Mouse liver with hepatocyte-specific Lonp1 knockout compared with wild type (rows 1–141 of 1702)

LONP1 is an ATP-dependent protease in the mitochondrial matrix. It degrades misfolded and regulatory matrix proteins and helps maintain mitochondrial DNA and gene expression. The study reports that it also turns over DHODH, an enzyme of pyrimidine synthesis, which keeps orotic acid low. Livers of mice lacking Lonp1 in the liver were compared with those of wild-type mice.

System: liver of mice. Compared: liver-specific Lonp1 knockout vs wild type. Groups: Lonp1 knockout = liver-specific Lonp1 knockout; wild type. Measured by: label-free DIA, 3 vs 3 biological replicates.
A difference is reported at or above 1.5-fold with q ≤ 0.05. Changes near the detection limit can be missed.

Of 5332 proteins compared, 899 were higher and 803 lower in “Lonp1 knockout” than in “wild type”.

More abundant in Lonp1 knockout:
{"gene name": "Grpel2", "accession": "O88396", "protein": "GrpE protein homolog 2, mitochondrial", "fold change": "27-fold"}
{"gene name": "Entpd2", "accession": "O55026", "protein": "Ectonucleoside triphosphate diphosphohydrolase 2", "fold change": "27-fold"}
{"gene name": "Nnt", "accession": "Q61941", "protein": "NAD(P) transhydrogenase, mitochondrial", "fold change": "24-fold"}
{"gene name": "Mmadhc", "accession": "Q99LS1", "protein": "Cobalamin trafficking protein CblD", "fold change": "21-fold"}
{"gene name": "Asns", "accession": "Q61024", "protein": "Asparagine synthetase [glutamine-hydrolyzing]", "fold change": "20-fold"}
{"gene name": "Psat1", "accession": "Q99K85", "protein": "Phosphoserine aminotransferase", "fold change": "19-fold"}
{"gene name": "Ddx28", "accession": "Q9CWT6", "protein": "Probable ATP-dependent RNA helicase DDX28", "fold change": "19-fold"}
{"gene name": "Aldh18a1", "accession": "Q9Z110", "protein": "Delta-1-pyrroline-5-carboxylate synthase", "fold change": "16-fold"}
{"gene name": "Tuba8", "accession": "Q9JJZ2", "protein": "Tubulin alpha-8 chain", "fold change": "14-fold"}
{"gene name": "Acot2", "accession": "Q9QYR9", "protein": "Acyl-coenzyme A thioesterase 2, mitochondrial", "fold change": "14-fold"}
{"gene name": "Akr1b7", "accession": "P21300", "protein": "Aldo-keto reductase family 1 member B7", "fold change": "13-fold"}
{"gene name": "Comtd1", "accession": "Q8BIG7", "protein": "Catechol O-methyltransferase domain-containing protein 1", "fold change": "11-fold"}
{"gene name": "Grb10", "accession": "Q60760", "protein": "Growth factor receptor-bound protein 10", "fold change": "11-fold"}
{"gene name": "Slc1a4", "accession": "O35874", "protein": "Neutral amino acid transporter A", "fold change": "10-fold"}
{"gene name": "Alas1", "accession": "Q8VC19", "protein": "5-aminolevulinate synthase, non-specific, mitochondrial", "fold change": "9.9-fold"}
{"gene name": "Igf2bp3", "accession": "Q9CPN8", "protein": "Insulin-like growth factor 2 mRNA-binding protein 3", "fold change": "9.5-fold"}
{"gene name": "Maoa", "accession": "Q64133", "protein": "Amine oxidase [flavin-containing] A", "fold change": "9.4-fold"}
{"gene name": "Phgdh", "accession": "Q61753", "protein": "D-3-phosphoglycerate dehydrogenase", "fold change": "9.4-fold"}
{"gene name": "Slc25a39", "accession": "Q9D8K8", "protein": "Mitochondrial glutathione transporter SLC25A39", "fold change": "9.3-fold"}
{"gene name": "Mettl15", "accession": "Q9DCL4", "protein": "12S rRNA N(4)-cytidine methyltransferase METTL15", "fold change": "9-fold"}
{"gene name": "Fmo3", "accession": "P97501", "protein": "Flavin-containing monooxygenase 3", "fold change": "8.8-fold"}
{"gene name": "Cyb5r1", "accession": "Q9DB73", "protein": "NADH-cytochrome b5 reductase 1", "fold change": "8.7-fold"}
{"gene name": "Treh", "accession": "Q9JLT2", "protein": "Trehalase", "fold change": "8.6-fold"}
{"gene name": "Alkbh7", "accession": "Q9D6Z0", "protein": "Alpha-ketoglutarate-dependent dioxygenase alkB homolog 7, mitochondrial", "fold change": "8-fold"}
{"gene name": "Mrpl23", "accession": "O35972", "protein": "Large ribosomal subunit protein uL23m", "fold change": "7.9-fold"}
{"gene name": "Trub2", "accession": "Q91WG3", "protein": "Pseudouridylate synthase TRUB2, mitochondrial", "fold change": "7.5-fold"}
{"gene name": "Mrpl13", "accession": "Q9D1P0", "protein": "Large ribosomal subunit protein uL13m", "fold change": "7-fold"}
{"gene name": "Fads3", "accession": "Q9JJE7", "protein": "Fatty acid desaturase 3", "fold change": "6.9-fold"}
{"gene name": "Tfb2m", "accession": "Q3TL26", "protein": "Dimethyladenosine transferase 2, mitochondrial", "fold change": "6.9-fold"}
{"gene name": "Nudt1", "accession": "P53368", "protein": "Oxidized purine nucleoside triphosphate hydrolase", "fold change": "6.6-fold"}
{"gene name": "Slc25a47", "accession": "Q6IS41", "protein": "Solute carrier family 25 member 47", "fold change": "6.6-fold"}
{"gene name": "Pck2", "accession": "Q8BH04", "protein": "Phosphoenolpyruvate carboxykinase [GTP], mitochondrial", "fold change": "6.5-fold"}
{"gene name": "Sult1e1", "accession": "P49891", "protein": "Sulfotransferase 1E1", "fold change": "6.3-fold"}
{"gene name": "Mterf3", "accession": "Q8R3J4", "protein": "Transcription termination factor 3, mitochondrial", "fold change": "6.3-fold"}
{"gene name": "Dnajc15", "accession": "Q78YY6", "protein": "DnaJ homolog subfamily C member 15", "fold change": "6.3-fold"}
{"gene name": "Mrps28", "accession": "Q9CY16", "protein": "Small ribosomal subunit protein bS1m", "fold change": "6.2-fold"}
{"gene name": "Malsu1", "accession": "Q9CWV0", "protein": "Mitochondrial assembly of ribosomal large subunit protein 1", "fold change": "6.2-fold"}
{"gene name": "Mrps34", "accession": "Q9JIK9", "protein": "Small ribosomal subunit protein mS34", "fold change": "6.1-fold"}
{"gene name": "Nme4", "accession": "Q9WV84", "protein": "Nucleoside diphosphate kinase, mitochondrial", "fold change": "6-fold"}
{"gene name": "Fam185a", "accession": "Q7TPD2", "protein": "Protein FAM185A", "fold change": "5.8-fold"}
{"gene name": "Coq8b", "accession": "Q566J8", "protein": "Atypical kinase COQ8B, mitochondrial", "fold change": "5.8-fold"}
{"gene name": "Mrpl16", "accession": "Q99N93", "protein": "Large ribosomal subunit protein uL16m", "fold change": "5.8-fold"}
{"gene name": "Hddc2", "accession": "Q3SXD3", "protein": "5'-deoxynucleotidase HDDC2", "fold change": "5.7-fold"}
{"gene name": "Ghitm", "accession": "Q91VC9", "protein": "Growth hormone-inducible transmembrane protein", "fold change": "5.7-fold"}
{"gene name": "Rbfa", "accession": "Q6P3B9", "protein": "Putative ribosome-binding factor A, mitochondrial", "fold change": "5.6-fold"}
{"gene name": "Antkmt", "accession": "Q501J2", "protein": "Adenine nucleotide translocase lysine N-methyltransferase", "fold change": "5.5-fold"}
{"gene name": "Gtpbp6", "accession": "Q3U6U5", "protein": "Putative GTP-binding protein 6", "fold change": "5.5-fold"}
{"gene name": "D2hgdh", "accession": "Q8CIM3", "protein": "D-2-hydroxyglutarate dehydrogenase, mitochondrial", "fold change": "5.5-fold"}
{"gene name": "Fastkd1", "accession": "Q6DI86", "protein": "FAST kinase domain-containing protein 1, mitochondrial", "fold change": "5.4-fold"}
{"gene name": "Niban1", "accession": "Q3UW53", "protein": "Protein Niban 1", "fold change": "5.4-fold"}
{"gene name": "Chlsn", "accession": "Q9CXL3", "protein": "Cholesin", "fold change": "5.4-fold"}
{"gene name": "Slc25a33", "accession": "Q3TZX3", "protein": "Solute carrier family 25 member 33", "fold change": "5.3-fold"}
{"gene name": "Pdss2", "accession": "Q33DR3", "protein": "All trans-polyprenyl-diphosphate synthase PDSS2", "fold change": "5.2-fold"}
{"gene name": "Alpl", "accession": "P09242", "protein": "Alkaline phosphatase, tissue-nonspecific isozyme", "fold change": "5.1-fold"}

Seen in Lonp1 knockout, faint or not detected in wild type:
{"gene": "Tceal5", "accession": "Q8CCT4", "protein": "Transcription elongation factor A protein-like 5", "replicates detected": "3/3"}
{"gene": "Mthfd2", "accession": "P18155", "protein": "Bifunctional methylenetetrahydrofolate dehydrogenase/cyclohydrolase, mitochondrial", "replicates detected": "3/3"}
{"gene": "Slc25a24", "accession": "Q8BMD8", "protein": "Mitochondrial adenyl nucleotide antiporter SLC25A24", "replicates detected": "3/3"}
{"gene": "Wdfy1", "accession": "E9Q4P1", "protein": "WD repeat and FYVE domain-containing protein 1", "replicates detected": "3/3"}
{"gene": "Sult2a1", "accession": "P52843", "protein": "Sulfotransferase 2A1", "replicates detected": "3/3"}
{"gene": "Tpgs1", "accession": "Q99MS8", "protein": "Tubulin polyglutamylase complex subunit 1", "replicates detected": "3/3"}
{"gene": "Serpina7", "accession": "P61939", "protein": "Thyroxine-binding globulin", "replicates detected": "3/3"}
{"gene": "Aurkaip1", "accession": "Q9DCJ7", "protein": "Small ribosomal subunit protein mS38", "replicates detected": "3/3"}
{"gene": "Akr1c18", "accession": "Q8K023", "protein": "Aldo-keto reductase family 1 member C18", "replicates detected": "3/3"}
{"gene": "Hao2", "accession": "Q9NYQ2", "protein": "2-Hydroxyacid oxidase 2", "replicates detected": "3/3"}
{"gene": "Gipc2", "accession": "Q9Z2H7", "protein": "PDZ domain-containing protein GIPC2", "replicates detected": "3/3"}
{"gene": "Pdp1", "accession": "Q3UV70", "protein": "[Pyruvate dehydrogenase [acetyl-transferring]]-phosphatase 1, mitochondrial", "replicates detected": "3/3"}
{"gene": "Arg2", "accession": "O08691", "protein": "Arginase-2, mitochondrial", "replicates detected": "3/3"}
{"gene": "Ly6d", "accession": "P35459", "protein": "Lymphocyte antigen 6D", "replicates detected": "3/3"}
{"gene": "Slc7a5", "accession": "Q9Z127", "protein": "Large neutral amino acids transporter small subunit 1", "replicates detected": "3/3"}
{"gene": "Nsun3", "accession": "Q8CCT7", "protein": "tRNA (cytosine(34)-C(5))-methyltransferase, mitochondrial", "replicates detected": "3/3"}
{"gene": "Tenm4", "accession": "Q3UHK6", "protein": "Teneurin-4", "replicates detected": "3/3"}
{"gene": "Mettl8", "accession": "A2AUU0", "protein": "tRNA N(3)-cytidine methyltransferase METTL8, mitochondrial", "replicates detected": "3/3"}
{"gene": "Sgk1", "accession": "Q9WVC6", "protein": "Serine/threonine-protein kinase Sgk1", "replicates detected": "3/3"}
{"gene": "Mtmr7", "accession": "Q9Z2C9", "protein": "Phosphatidylinositol-3-phosphate phosphatase MTMR7", "replicates detected": "3/3"}
{"gene": "Nle1", "accession": "Q8VEJ4", "protein": "Notchless protein homolog 1", "replicates detected": "3/3"}
{"gene": "Fastkd3", "accession": "Q8BSN9", "protein": "FAST kinase domain-containing protein 3, mitochondrial", "replicates detected": "3/3"}
{"gene": "Ifrd1", "accession": "P19182", "protein": "Interferon-related developmental regulator 1", "replicates detected": "3/3"}
{"gene": "Sh3bp5l", "accession": "Q99LH9", "protein": "SH3 domain-binding protein 5-like", "replicates detected": "3/3"}
{"gene": "Ppp1r3c", "accession": "Q7TMB3", "protein": "Protein phosphatase 1 regulatory subunit 3C", "replicates detected": "3/3"}
{"gene": "Rhof", "accession": "Q8BYP3", "protein": "Rho-related GTP-binding protein RhoF", "replicates detected": "3/3"}
{"gene": "Sh2d3c", "accession": "Q9QZS8", "protein": "SH2 domain-containing protein 3C", "replicates detected": "3/3"}
{"gene": "Trpv4", "accession": "Q9EPK8", "protein": "Transient receptor potential cation channel subfamily V member 4", "replicates detected": "3/3"}
{"gene": "Dhrs9", "accession": "Q58NB6", "protein": "Dehydrogenase/reductase SDR family member 9", "replicates detected": "3/3"}
{"gene": "Atf6", "accession": "F6VAN0", "protein": "Cyclic AMP-dependent transcription factor ATF-6 alpha", "replicates detected": "3/3"}

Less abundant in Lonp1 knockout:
{"gene": "Mup18/Mup6/Mup11", "protein id": "A2BIM8", "name": "Major urinary protein 18", "fold change": "310-fold"}
{"gene": "Sult2a8", "protein id": "Q8BGL3", "name": "Sulfotransferase 2A8", "fold change": "84-fold"}
{"gene": "Selenbp2", "protein id": "Q63836", "name": "Selenium-binding protein 2", "fold change": "62-fold"}
{"gene": "Ces3a", "protein id": "Q63880", "name": "Carboxylesterase 3A", "fold change": "44-fold"}
{"gene": "Thrsp", "protein id": "Q62264", "name": "Thyroid hormone-inducible hepatic protein", "fold change": "38-fold"}
{"gene": "Mug2", "protein id": "P28666", "name": "Murinoglobulin-2", "fold change": "26-fold"}
{"gene": "Cyp2c54", "protein id": "Q6XVG2", "name": "Cytochrome P450 2C54", "fold change": "26-fold"}
{"gene": "Cmah", "protein id": "Q61419", "name": "Cytidine monophosphate-N-acetylneuraminic acid hydroxylase", "fold change": "19-fold"}
{"gene": "Cyp7b1", "protein id": "Q60991", "name": "Cytochrome P450 7B1", "fold change": "17-fold"}
{"gene": "C8a", "protein id": "Q8K182", "name": "Complement component C8 alpha chain", "fold change": "16-fold"}
{"gene": "Slco2b1", "protein id": "Q8BXB6", "name": "Solute carrier organic anion transporter family member 2B1", "fold change": "14-fold"}
{"gene": "Cyp2f2", "protein id": "P33267", "name": "Cytochrome P450 2F2", "fold change": "13-fold"}
{"gene": "Scd1", "protein id": "P13516", "name": "Acyl-CoA desaturase 1", "fold change": "10-fold"}
{"gene": "Lonp1", "protein id": "Q8CGK3", "name": "Lon protease homolog, mitochondrial", "fold change": "9.7-fold"}
{"gene": "Pigr", "protein id": "O70570", "name": "Polymeric immunoglobulin receptor", "fold change": "9.1-fold"}
{"gene": "C8g", "protein id": "Q8VCG4", "name": "Complement component C8 gamma chain", "fold change": "9-fold"}
{"gene": "Keg1", "protein id": "Q9DCY0", "name": "Glycine N-acyltransferase-like protein Keg1", "fold change": "8.8-fold"}
{"gene": "Nat8f1", "protein id": "Q9JIZ0", "name": "N-acetyltransferase 8F1", "fold change": "8.6-fold"}
{"gene": "Cyp4a12a", "protein id": "Q91WL5", "name": "Cytochrome P450 4A12A", "fold change": "8.3-fold"}
{"gene": "Ugt3a1", "protein id": "Q3UP75", "name": "UDP-glucuronosyltransferase 3A1", "fold change": "8.3-fold"}
{"gene": "Nudt7", "protein id": "Q99P30", "name": "Peroxisomal coenzyme A diphosphatase NUDT7", "fold change": "8-fold"}
{"gene": "Aox3", "protein id": "G3X982", "name": "Aldehyde oxidase 3", "fold change": "7.8-fold"}
{"gene": "Inmt", "protein id": "P40936", "name": "Indolethylamine N-methyltransferase", "fold change": "7.6-fold"}
{"gene": "Ugt2a3", "protein id": "Q8BWQ1", "name": "UDP-glucuronosyltransferase 2A3", "fold change": "7.5-fold"}
{"gene": "Cyp2c50", "protein id": "Q91X77", "name": "Cytochrome P450 2C50", "fold change": "7.2-fold"}
{"gene": "Ces1f", "protein id": "Q91WU0", "name": "Carboxylesterase 1F", "fold change": "7.1-fold"}
{"gene": "Ttc39c", "protein id": "Q8VE09", "name": "Tetratricopeptide repeat protein 39C", "fold change": "6.9-fold"}
{"gene": "Cyp2c23", "protein id": "E9Q5K4", "name": "Cytochrome P450 2C44", "fold change": "6.4-fold"}
{"gene": "Mug1", "protein id": "P28665", "name": "Murinoglobulin-1", "fold change": "6.3-fold"}
{"gene": "Aspg", "protein id": "A0JNU3", "name": "60 kDa lysophospholipase", "fold change": "6.3-fold"}
{"gene": "Hsd11b1", "protein id": "P50172", "name": "11-beta-hydroxysteroid dehydrogenase 1", "fold change": "6.2-fold"}
{"gene": "Ugt3a2", "protein id": "Q8JZZ0", "name": "UDP-glucuronosyltransferase 3A2", "fold change": "6.2-fold"}
{"gene": "Haao", "protein id": "Q78JT3", "name": "3-hydroxyanthranilate 3,4-dioxygenase", "fold change": "6-fold"}
{"gene": "Glo1", "protein id": "Q9CPU0", "name": "Lactoylglutathione lyase", "fold change": "5.8-fold"}
{"gene": "Serpina1e", "protein id": "Q00898", "name": "Alpha-1-antitrypsin 1-5", "fold change": "5.6-fold"}
{"gene": "Gchfr", "protein id": "P99025", "name": "GTP cyclohydrolase 1 feedback regulatory protein", "fold change": "5.6-fold"}
{"gene": "Igf1", "protein id": "P05017", "name": "Insulin-like growth factor 1", "fold change": "5.5-fold"}
{"gene": "Ido2", "protein id": "Q8R0V5", "name": "Indoleamine 2,3-dioxygenase 2", "fold change": "5.4-fold"}
{"gene": "Fabp1", "protein id": "P12710", "name": "Fatty acid-binding protein, liver", "fold change": "5.4-fold"}
{"gene": "Slco1a1", "protein id": "Q9QXZ6", "name": "Solute carrier organic anion transporter family member 1A1", "fold change": "5.1-fold"}
{"gene": "Clcn2", "protein id": "Q9R0A1", "name": "Chloride channel protein 2", "fold change": "5-fold"}
{"gene": "Serpina3k", "protein id": "P07759", "name": "Serine protease inhibitor A3K", "fold change": "5-fold"}
{"gene": "Adh4", "protein id": "Q9QYY9", "name": "All-trans-retinol dehydrogenase [NAD(+)] ADH4", "fold change": "4.9-fold"}
{"gene": "Cyp8b1", "protein id": "O88962", "name": "7-alpha-hydroxycholest-4-en-3-one 12-alpha-hydroxylase", "fold change": "4.9-fold"}
{"gene": "Klkb1", "protein id": "P26262", "name": "Plasma kallikrein", "fold change": "4.9-fold"}
{"gene": "Slco1b2", "protein id": "Q9JJL3", "name": "Solute carrier organic anion transporter family member 1B2", "fold change": "4.9-fold"}
{"gene": "Chpt1", "protein id": "Q8C025", "name": "Cholinephosphotransferase 1", "fold change": "4.7-fold"}
{"gene": "Aspdh", "protein id": "Q9DCQ2", "name": "Aspartate dehydrogenase domain-containing protein", "fold change": "4.7-fold"}
{"gene": "Ca3", "protein id": "P16015", "name": "Carbonic anhydrase 3", "fold change": "4.7-fold"}
{"gene": "Dpys", "protein id": "Q9EQF5", "name": "Dihydropyrimidinase", "fold change": "4.6-fold"}
{"gene": "Cyp4a12b", "protein id": "A2A974", "name": "Cytochrome P450 4A12B", "fold change": "4.6-fold"}
{"gene": "Nat8f2", "protein id": "Q8CHQ9", "name": "N-acetyltransferase family 8 member 2", "fold change": "4.6-fold"}
{"gene": "Hp", "protein id": "Q61646", "name": "Haptoglobin", "fold change": "4.5-fold"}
{"gene": "Ces1d", "protein id": "Q8VCT4", "name": "Carboxylesterase 1D", "fold change": "4.5-fold"}

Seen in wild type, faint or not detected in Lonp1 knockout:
{"symbol": "Ces3b", "accession": "Q8VCU1", "protein": "Carboxylesterase 3B", "replicates detected": "3/3"}
{"symbol": "Nat8", "accession": "Q9JIY7", "protein": "N-acetyltransferase 8", "replicates detected": "3/3"}
{"symbol": "C9", "accession": "P06683", "protein": "Complement component C9", "replicates detected": "3/3"}

Proteins raised in the knockout include enzymes of serine, asparagine and proline synthesis (Phgdh, Psat1, Asns, Aldh18a1), and Mthfd2 is detected only in the knockout, a pattern typical of the ATF4-driven integrated stress response to mitochondrial dysfunction. Mitochondrial ribosomal proteins and factors for mitochondrial DNA and RNA (Polg, Tfb2m, Mrpl13, Mrpl23) are also raised. Many of the most reduced proteins are normally male-biased in mouse liver (major urinary proteins, Cyp7b1, Cyp4a12a, Selenbp2), while female-biased Fmo3 rises and Sult2a1 is detected only in the knockout; liver stress often disrupts sex-specific hepatic expression in this way, but the animals' sex is not stated.